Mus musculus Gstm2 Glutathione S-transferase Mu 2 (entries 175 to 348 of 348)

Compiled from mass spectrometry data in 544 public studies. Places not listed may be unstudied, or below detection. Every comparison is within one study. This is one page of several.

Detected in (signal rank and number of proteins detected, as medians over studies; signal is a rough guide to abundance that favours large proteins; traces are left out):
  cardiac outflow tract	#2400 of 6200 (1 study)
  gastruloids	#2200 of 5000 (1 study)
  cortical cultures (Mus musculus with Human alphaherpesvirus 1)	#2000 of 4100 (1 study)
  CGR8 cells	#2500 of 6000 (1 study)
  colon epithelium (Mus musculus with Citrobacter rodentium)	#2700 of 6300 (1 study)
  Neuro-2a cells	#2800 of 6900 (3 studies, 1300 to 5200)
  MPC3 cells	#1700 of 2500 (1 study)
  AML12 cells	#2200 of 4100 (1 study)
  hippocampus	#2900 of 6800 (6 studies, 1100 to 4400)
  cortex	#2900 of 6700 (1 study)
  astrocytes	#3000 of 6800 (2 studies, 1900 to 4100)
  GT1-7 cells	#2200 of 3700 (1 study)
  dorsal root ganglion	#3000 of 6600 (2 studies, 2800 to 3200)
  retina	#2500 of 4500 (2 studies, 2300 to 2700)
  neural stem cells	#2900 of 6000 (2 studies, 1500 to 4400)
  embryo head	#3300 of 7400 (1 study)
  full-grown oocytes	#2500 of 4200 (1 study)
  bone marrow-derived macrophages	#3200 of 6200 (5 studies, 510 to 5300)
  AML cells	#3100 of 5600 (1 study)
  cerebral cortex	#3800 of 7700 (2 studies, 2700 to 5000)
  posterior presomitic mesoderm	#3800 of 7400 (1 study)
  ML-1 cells	#3800 of 7000 (1 study)
  brain	#3700 of 6300 (20 studies, middle half 1800 to 3900)
  anterior presomitic mesoderm	#4100 of 7500 (1 study)
  somites	#4300 of 7500 (1 study)
  MH22a cells	#4000 of 6300 (1 study)
  prefrontal cortex	#4300 of 6400 (1 study)
  tenocytes	#4200 of 6200 (1 study)

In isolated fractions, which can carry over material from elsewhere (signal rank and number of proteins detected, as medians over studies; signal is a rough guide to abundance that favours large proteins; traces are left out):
  K7M2 cells, extracellular vesicles	#8 of 700 (1 study)
  testis, 80S ribosomes	#38 of 1400 (1 study)
  bone marrow, cytoplasm	#100 of 7300 (1 study)
  skeletal muscle, cytosol	#52 of 1500 (1 study)
  brain endothelial cells, extracellular vesicles	#110 of 4900 (1 study)
  small intestine, extracellular vesicles	#72 of 900 (1 study)
  lung, nuclear extract	#280 of 7400 (1 study)
  lung, soluble fraction	#160 of 1900 (1 study)
  liver, cytoplasm	#300 of 6600 (1 study)
  Renca cells, extracellular vesicles	#110 of 840 (1 study)
  embryonic fibroblasts, cytoplasm	#180 of 2000 (1 study)
  gonadal white adipocytes, culture medium	#420 of 6900 (1 study)
  lung, insoluble fraction	#240 of 2000 (1 study)
  lung, extracellular vesicles	#290 of 2600 (1 study)
  hepatocytes, culture medium	#220 of 1400 (1 study)
  triceps brachii muscle, soluble fraction	#160 of 720 (1 study)
  cancer-associated fibroblasts, culture medium	#350 of 3400 (1 study)
  gastrocnemius muscle, soluble fraction	#420 of 4300 (1 study)
  primary myoblasts, cytoplasm	#420 of 3800 (1 study)
  Tm1 cells, culture medium	#210 of 940 (1 study)
  striatum, synaptosomes	#610 of 7800 (1 study)
  Melan-a cells, culture medium	#200 of 850 (1 study)
  kidney, nuclear extract	#600 of 7200 (1 study)
  skeletal muscle, soluble fraction	#400 of 3100 (1 study)
  bone marrow, membranes	#690 of 8900 (1 study)
  heart, membranes	#510 of 4900 (1 study)
  dermal microvascular endothelial cells, extracellular vesicles	#440 of 3300 (1 study)
  brain endothelial cells, culture medium	#350 of 2000 (1 study)
  pancreas, soluble fraction	#580 of 4000 (1 study)
  liver, membranes	#580 of 3500 (1 study)
  heart, mitochondria	#510 of 2500 (2 studies, 380 to 640)
  small intestinal epithelial cells, cytosol	#750 of 4900 (1 study)
  liver, nuclear extract	#880 of 6500 (1 study)
  MC3T3-E1 cells, matrix vesicles	#460 of 1600 (1 study)
  brain microvessels, microvascular fragments	#1200 of 9100 (1 study)
  embryonic fibroblasts, membranes	#900 of 3700 (1 study)
  astrocytes, culture medium	#920 of 3400 (1 study)
  heart left ventricle, soluble fraction	#1000 of 3800 (1 study)
  liver, post-nuclear supernatant	#1100 of 3800 (1 study)
  mesothelial cells, cytosol	#1200 of 4200 (1 study)

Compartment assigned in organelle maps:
  cytoplasm	liver

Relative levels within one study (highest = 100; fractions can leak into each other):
  kidney 100, liver 92, brain 32
  BV-2 cells 100, microglia 34, cultured microglia 20
  liver 100, kidney 70, brain 20
  heart 100, lung 67, skeletal muscle 59, gonadal adipose tissue 46, down to brain 2
  sciatic nerve 100, paw skin 83, dorsal root ganglion 23, dorsal spinal cord 7
  fractions of neural stem cells: nucleus 100, whole 34, cytosol 33
  septum 100, tectum 80, striatum 73, hippocampus 54, down to olfactory bulb 36
  fractions of 4T1 cells: large extracellular vesicles 100, 2800 g pellet 93, motile vesicles 54, blebbisomes 48, down to small extracellular vesicles 47

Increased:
  secreted proteins in concentrated culture supernatant of mouse 9091 pancreatic cancer cells; trametinib plus nintedanib (3 days) vs untreated: 9.8x (n=3)
  secreted proteins in concentrated culture supernatant of mouse 9091 pancreatic cancer cells; trametinib plus nintedanib (7 days) vs untreated: 14x (n=3)
  single pre-implantation mouse embryos; mTOR inhibitor (2 days) vs normal E4.5: 2.2x (n=5)
  blood plasma of C57BL/6 (Black) mice; 5 days after Trypanosoma brucei brucei infection vs before infection, in control Black mice: 6.4x (n=4)
  blood plasma of haptoglobin-knockout mice; 5 days after Trypanosoma brucei brucei infection vs before infection, in haptoglobin-knockout mice: 2.1x (n=4)
  C2C12 mouse myotubes; sorafenib vs DMSO: 1.7x (n=3)
  cultured Kras-driven mouse cancer cells (PMXS vector control line); 24 h starvation vs untreated: 1.4x (n=3)
  heart tissue of mice; heterozygous Chchd10 mutant knock-in vs wild type: 2x (n=4)
  mini-gut organoids grown from mouse Lgr5+ intestinal stem cells in Matrigel; differentiated enterocyte-like state (Wnt inhibition with IWP-2) vs crypt-like state (Wnt stimulation with CHIR99021): 3.6x (n=3)
  mini-gut organoids grown in Matrigel from mouse Lgr5+ intestinal stem cells; differentiated (Wnt inhibition, IWP-2) vs crypt-like (Wnt stimulation, CHIR99021): 3.5x (n=3)
  kidney of C57BL/6J mice; 4 weeks vs 1 week of age: 1.9x (n=10)
  whole lenses of postnatal day 1 C57BL/6J mice vs whole lenses of embryonic day 15.5 C57BL/6J mice; postnatal day 1 vs embryonic day 15.5, wild type: 1.7x (n=3)
  whole lenses of postnatal day 30 C57BL/6J mice vs whole lenses of postnatal day 1 C57BL/6J mice; postnatal day 30 vs postnatal day 1, wild type: 3.1x (n=3)
  Lin-negative leukemia stem cells sorted from spleens of leukemic mice; Slc6a6 (TauT) knockout vs wild type: 2.1x (n=5)
  livers of 5-week-old HyD-LIR flox/flox mice; hepatocyte-specific HyD-LIR-Venus expression (Alb-Cre) vs HyD-LIR flox/flox control without Cre: 3.9x
  liver of male C57BL/6 mice; NPLC0393 vs no NPLC0393, both with CCl4: 1.6x (n=3)
  liver of adult C57BL/6 mice; NRF1 knockout vs control: 1.6x (n=12)
  liver of C57BL/6J mice; 4 weeks vs 1 week of age: 6.7x (n=10)
  liver of mice; advanced NASH (fibrotic) vs normal: 2x (n=8)
  liver of mice; old (19-21 months) vs young adult (3-4 months): 1.8x (n=5)
  cytoplasmic fraction of livers from 3-month-old C57BL/6 mice; hepatocyte-specific Atg7 knockout vs control: 4.7x
  cytoplasmic fraction of livers from 3-month-old C57BL/6 mice; hepatocyte Atg7 knockout with p62 S351A vs control: 3.3x
  liver of mice; partial hepatectomy vs control: 1.6x (n=7)
  quiescent primary lung fibroblasts from mice, grown to confluence in culture; 450 mOsm/l medium vs 350 mOsm/l control, both at 37 °C: 1.3x (n=2)
  mouse macrophages in culture; Neisseria OMVs (50 µg/mL, 24 h) vs PBS: 1.8x (n=3)
  matrix vesicles isolated from extracellular matrix of MC3T3-E1 mouse osteoblast cultures; day 21 vs day 7 of osteogenic differentiation: 1.3x (n=3)
  allograft tumors of mouse melanoma cells grown in C57BL/6 mice; Ndufs4 knockout vs non-targeting control: 1.4x (n=4)
  mouse MH22a hepatoma cells; tirapazamine-resistant subline (kept in 5 µM tirapazamine) vs parental line: 1.7x (n=3)
  oocyte-like cells (mini-oocytes) induced in culture from mouse embryonic stem cells vs fully grown oocytes collected from ovaries of mice; 4F mini-oocytes (day 21) vs in vivo fully grown oocytes: 4.6x (n=3)
  oocyte-like cells (mini-oocytes) induced in culture from mouse embryonic stem cells vs fully grown oocytes collected from ovaries of mice; 8F mini-oocytes (day 21) vs in vivo fully grown oocytes: 3.4x (n=3)
  neural stem cells differentiated in culture from mouse E14 embryonic stem cells; Mettl9 knockout vs wild type: 2.5x (n=3)
  oocytes isolated from mouse ovaries; postnatal day 10 vs day 5: 2.2x (n=6)
  sorted male germ cells from mouse testis; round spermatids vs late diplotene spermatocytes: 3x (n=3)
  sorted male germ cells from mouse testis; early diplotene vs late pachytene spermatocytes: 1.5x (n=3)
  spleen of C57BL/6J mice; 4 weeks vs 1 week of age: 2x (n=10)
  testis of six-week-old male C57 mice; NHWD870 (4 mg/kg, 3 weeks) vs untreated: 1.5x (n=3)

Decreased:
  aorta segments of adult male Ldlr-/- mice; angiotensin II infusion vs saline: 1.7x (n=48)
  aortic arch of 10-week-old mice (formalin-fixed, paraffin-embedded); LmnaG609G/G609G progeria (Mmp13+/+) vs wild type: 1.6x (n=5)
  bronchoalveolar lavage fluid of mice; LPS (48 h) vs unchallenged, wild type mice: 4.5x
  bronchoalveolar lavage fluid of mice; LPS (48 h) vs unchallenged, mannose receptor knockout mice: 4.6x
  cochleae of male BALB/c mice vs cochleae of adult male BALB/c mice; neonatal vs normal-hearing adult: 7.7x (n=3)
  isolated colonic epithelial cells of mice; Citrobacter rodentium infection (14 days) vs uninfected, in epithelial Dhps-deleted mice: 3.7x (n=3)
  EpCAM+ colonic epithelial cells sorted from distal colon of C57BL/6 mice; wild-type C. rodentium-attached cells (6 dpi) vs uninfected: 3.8x (n=3)
  EpCAM+ colonic epithelial cells sorted from distal colon of C57BL/6 mice; CRM12 C. rodentium-attached cells (6 dpi) vs uninfected: 3x (n=3)
  astrocytes cultured from postnatal cerebral cortex of C57BL/6J mice; EGF + bFGF vs bFGF alone (10-day culture): 2.5x (n=4)
  mouse embryonic fibroblasts and early iPSC colonies during reprogramming with Yamanaka factors; CYLD-deficient vs wild-type, day 4 of reprogramming: 3.2x (n=3)
  immortalized mouse embryonic fibroblasts; Clpp knockout vs control, both with non-targeting siRNA: 1.7x (n=3)
  immortalized mouse embryonic fibroblasts; Clpp knockout plus Lonp1 knockdown vs control: quantified only in control (n=3)
  mouse embryonic fibroblasts; CLPP siRNA vs non-targeting control siRNA: 1.9x (n=4)
  mouse embryonic fibroblasts; CLPP siRNA vs control, both treated with 1.5 mM IMT for 48 h: 2x (n=4)
  mouse embryonic stem cells (E14TG2a) differentiated towards epiblast-like cells; 48 h of epiblast-like cell induction vs untreated: 1.6x (n=4)
  mouse embryonic stem cells (E14TG2a) differentiated towards epiblast-like cells; 72 h of epiblast-like cell induction vs untreated: 2.2x (n=4)
  mouse E14Tg2a embryonic stem cells; serum/LIF steady state vs 2iL ground state: 4.2x (n=3)
  mouse E14Tg2a embryonic stem cells; epiblast-like stem cells (72 h) vs 2iL ground state: 3.3x (n=3)
  mouse E14Tg2a embryonic stem cells; 2iL to serum/LIF for 1 day vs 2iL: 2.4x (n=3)
  mouse E14Tg2a embryonic stem cells; 2iL to serum/LIF for 3 days vs 2iL: 5.1x (n=3); this study has 2 more such comparisons
  epiblast-like cells differentiated for 48 h from mouse J1 embryonic stem cells vs naive mouse J1 embryonic stem cells cultured in 2i/LIF; epiblast-like cells (48 h differentiation) vs naive embryonic stem cells, both wild type: 1.6x (n=3)
  epididymal visceral white adipose tissue of mice; 8 weeks high-fat diet vs 8 weeks regular chow: 6.8x (n=5)
  epididymal visceral white adipose tissue of mice; 4 weeks high-fat diet then 4 weeks chow vs 8 weeks regular chow: 5x (n=5)
  mouse embryonic stem cell-derived gastruloids; 96 h vs 0 h: 1.7x (n=3)
  mouse embryonic stem cell-derived gastruloids; 120 h vs 0 h: 2.8x (n=3)
  heart of young mice; cardiac-specific Cox10 knockout vs wild type: 1.5x (n=5)
  intestinal epithelial cells isolated from the colon of mice; wild-type Citrobacter rodentium infection vs uninfected: 2.6x (n=2)
  mitochondria isolated from liver of adult C3H/HeJ mice; DEN-induced tumor vs saline-treated liver: 3.6x (n=8)
  mitochondria isolated from liver of adult C3H/HeJ mice; DEN-induced tumor vs nontumor tissue of DEN-treated mice: 2.1x (n=9)
  liver of mice; HPRT1 DsiRNA lipid nanoparticles vs no lipid nanoparticles, wild type: 1.6x (n=3)
  liver of adult male C57BL/6J mice; high-fat diet alternating with ketogenic diet vs high-fat diet alone: 2.1x (n=2)
  cytoplasmic fraction of livers from 3-month-old C57BL/6 mice; p62 T352A knock-in vs p62 wild type, both with hepatocyte Atg7 knockout: 3x
  liver of mice; treadmill exercise training vs sedentary, both on a high-fat diet: 1.6x (n=8)
  lung tissue of mice; bleomycin-induced fibrosis at day 28 vs healthy day 0: 1.8x (n=4)
  mouse embryonic fibroblast (MEF) cells; osmotic stress (sucrose 450 mosm/L, 24 h) vs control medium, both mock transfected: 2.9x (n=5)
  mouse embryonic fibroblast (MEF) cells; osmotic stress (sucrose 450 mosm/L, 24 h) vs control medium, both Bpgm knockdown: 2x (n=5)
  mouse NIH-3T3 fibroblasts; valinomycin vs vehicle: 3.6x (n=3)
  NIH3T3 mouse fibroblast stable clones expressing human Erk1; Erk1 R84H vs wild-type Erk1, day 3: 3.4x (n=3)
  oocytes isolated from mouse ovaries; postnatal day 5 vs day 2: 1.7x (n=6)
  oocytes isolated from mouse ovaries; postnatal day 15 vs day 10: 2.2x (n=6)
  right ventricle of mice; Pkp2 conditional knockout vs control: 1.3x (n=5)
  skin of mice; skin incision vs sham: 1.5x (n=3)
  testis of 11-month-old male mice; human aromatase overexpression (AROM+) vs wild type: 2x (n=3)

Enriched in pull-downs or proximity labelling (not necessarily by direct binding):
  ovaries of adult mice, chromatin pull-downs; Foxl2 ChIP-SICAP vs no-antibody control: quantified only in Foxl2 ChIP (n=2)

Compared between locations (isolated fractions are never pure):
  extracellular vesicles from mouse 4T1 breast cancer cells; MoVes vs large EVs: 2x lower (n=3)
  Mus musculus; isolated brain endothelial cells vs full brain tissue: 6.8x higher (n=4)
  Mus musculus; distal vs proximal colon epithelium: 1.6x higher (n=4)
  Mus musculus; dorsal spinal cord vs dorsal root ganglia: 3.3x lower (n=6)
  FACS-sorted cells from mouse embryonic stem cell-derived gastruloids; BFP-positive vs reporter-negative cells: 4.2x higher (n=3)
  FACS-sorted cells from mouse embryonic stem cell-derived gastruloids; RFP-positive vs reporter-negative cells: 1.7x higher (n=3)
  Mus musculus; kidney vs brain: 3.1x higher (n=2)
  Mus musculus; kidney vs brain: 3.4x higher (n=2)
  Mus musculus nuclear extract; kidney vs liver, ZT4: 1.5x higher (n=3)
  Mus musculus nuclear extract; kidney vs liver, ZT10: 1.8x lower (n=3)
  hepatocytes sorted by CD73 and E-cadherin from mouse liver; lobule layer 8 vs lobule layer 1: 5x lower (n=5)
  Mus musculus; liver vs brain: 2.9x higher (n=2)
  Mus musculus; liver vs brain: 4.9x higher (n=2)
  Mus musculus nuclear extract; lung vs liver, ZT7: 5.6x higher (n=3)
  mouse neural stem cells; nucleus vs whole cell input: 2.6x higher (n=4)
  mouse neural stem cells; nucleus vs cytosol: 2.5x higher (n=4)
  Mus musculus; epithelial cell-enriched fraction vs whole jejunum tissue: 2.1x lower (n=9)